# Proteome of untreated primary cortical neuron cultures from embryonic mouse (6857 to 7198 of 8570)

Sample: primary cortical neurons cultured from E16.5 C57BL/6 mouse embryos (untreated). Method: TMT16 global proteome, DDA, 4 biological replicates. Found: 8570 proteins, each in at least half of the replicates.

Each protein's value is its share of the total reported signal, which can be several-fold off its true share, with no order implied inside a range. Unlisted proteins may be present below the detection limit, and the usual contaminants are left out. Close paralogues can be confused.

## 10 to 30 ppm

* Abcc8
* Abhd14a
* Abhd14b
* Abhd5
* Acot2
* Adam12
* Adam19
* Adgrg1
* Adgrg2
* Adra1a
* Akirin2
* Akr1b7
* Alk
* Alkbh1
* Alyref2
* Alyreffm17
* Ankrd13a
* Ap1s2
* Arap2
* Arc
* Arl14ep
* Arpc1b
* Atg4c
* Atn1
* Atp13a3
* Axin1
* B3galt2
* B4galt6
* Baiap2l2
* Bbc3
* Bet1
* Bfar
* Blzf1
* Cacna1g
* Capn15
* Cbfa2t2
* Ccdc137
* Ccdc74a
* Ccser2
* Cdip1
* Cdkn2d
* Cep104
* Cep68
* Chlsn
* Cldnd1
* Cln8
* Cnot6l
* Coa8
* Col12a1
* Commd1
* Commd3
* Commd4
* Comp
* Cox7b
* Cpne2
* Crcp
* Csmd2
* Csnk1g1
* Ctsc
* Dab1
* Dbndd1
* Dcaf11
* Dcaf12l1
* Dcbld2
* Dcxr
* Ddx31
* Def6
* Dhx34
* Dmac2l
* Dmpk
* Dnajc14
* Dock10
* Dok6
* Dph1
* Dph7
* Dpyd
* Dpys
* Dtnbp1
* Dusp19
* Dusp8
* E2f4
* Ecel1
* Eef1akmt1
* Eef1akmt2
* Eif2s3y
* Endog
* Enpp1
* Epdr1
* Ercc1
* Ercc6
* Ercc6l
* Fadd
* Fam118b
* Fam185a
* Fam234a
* Fancd2
* Fbxo28
* Fbxo7
* Fcf1
* Fgf12
* Fhdc1
* Fkbp9
* Fndc4
* Fpgs
* Fv1
* Fzd7/Fzd2
* Gab1
* Galk2
* Galnt11
* Galntl6
* Gatc
* Gemin2
* Gemin4
* Gemin8
* Ghdc
* Gjd2
* Glrx2
* Gng7
* Gnpnat1
* Gon4l
* Gpatch2
* Gpc3
* Gpr108
* Gpr22
* Grb14
* Grm3
* Grpel2
* Gstm4
* Gtpbp2
* Gusb
* Hexa
* Hoga1
* Ift20
* Ift88
* Igdcc4
* Ino80e
* Ints8
* Kcnb1
* Kcns2
* Kctd10
* Kctd18
* Kif13b
* Klhl29
* Lcorl
* Lcp1
* Lifr
* Limk2
* Lpcat3
* Lrp3
* Lrrc20
* Manbal
* Map2k5
* Map3k20
* Mapk4
* Mbp
* Mdk
* Med31
* Metap1d
* Micu2
* Mme
* Mn1
* Morn4
* Mpped2
* Mre11
* Mrfap1
* Mrgbp
* Mrpl14
* Mrpl23
* Msmo1
* Mterf4
* Mtr
* Mustn1
* Mysm1
* N4bp2
* Naa38
* Nap1l2
* Nbeal1
* Ndst4
* Nepro
* Nfyc
* Ngdn
* Nmnat1
* Noct
* Nopchap1
* Nprl3
* Nras
* Nrsn1
* Nsun4
* Nudt4
* Nxph1
* Oard1
* Obscn
* Pacc1
* Patz1
* Pbk
* Pbx3
* Pcdhb13
* Pcdhgb1
* Pcnx2
* Pde9a
* Pdf
* Pdlim7
* Pdp2
* Peli2
* Phlda3
* Pibf1
* Pigq
* Pkn2
* Plod2
* Plppr5
* Pold3
* Pole3
* Polr1c
* Polr2e
* Pou3f2
* Ppip5k1
* Ppp4c
* Ppp4r3b
* Prelid3a
* Prex2
* Prkcd
* Prom1
* Psmg4
* Pthlh
* Ptp4a1
* Bombesin receptor-activated protein C6orf89 homolog (Q99KU6)
* Rab36
* Rabl3
* Rasgef1a
* Rbm4b/Rbm4
* Rcan2
* Rcbtb2
* Rdh12
* Retreg3
* Rex1bd
* Rfc4
* Rft1
* Rfx3
* Rgs17
* Rilpl1
* Rims3
* Riok2
* Rmdn2
* Rnf5
* Rpp38
* Rragd
* Rrp15
* Rtn2
* Rusc1
* Samd14
* Sash1
* Scgn
* Schip1/Iqcj-Schip1
* Sel1l3
* Selenom
* Sema5b
* Sez6l
* Sft2d3
* Shisa6
* Sigmar1
* Slc17a5
* Slc20a1
* Slc25a17
* Slc25a26
* Slc30a10
* Slc35b2
* Slc38a9
* Slc39a14
* Slc66a2
* Slc7a4
* Slc9a1
* Smn1
* Snx9
* Spice1
* Sppl2a
* St3gal5
* St8sia2
* Stac
* Stac2
* Stard10
* Stk16
* Stk26
* Stk38l
* Surf2
* Sycp1
* Taf5l
* Tespa1
* Thbs1
* Thg1l
* Timm8a1/Timm8a2
* Tm2d2
* Tmem115
* Tmem14c
* Tmem151a
* Tmem151b
* Tmem163
* Tmem177
* Tmem179
* Tmem223
* Tmem237
* Tmem259
* Tmem87b
* Tmem9
* Tor1aip2
* Tor2a
* Tpcn1
* Trabd
* Traf2
* Traf4
* Tram1
* Trank1
* Trappc2
* Trmt44
* Tspan14
* Ttbk2
* Ttc14
* Tubal3
* Tysnd1
* Uggt2
* Usp35
* Vegfb
* Vrk3
* Wdr12
* Whr1
* Xk
* Ypel5
* Zbed3
* Zbtb4
* Zc3h10
* Zc3h8
* Zc3hav1l
* Zdhhc13
* Zdhhc20
* Zfp777
* Zfp871
* Zfx
* Znf106
* Znf219
* Znf260
* Znf787
* Znhit1
* Zscan2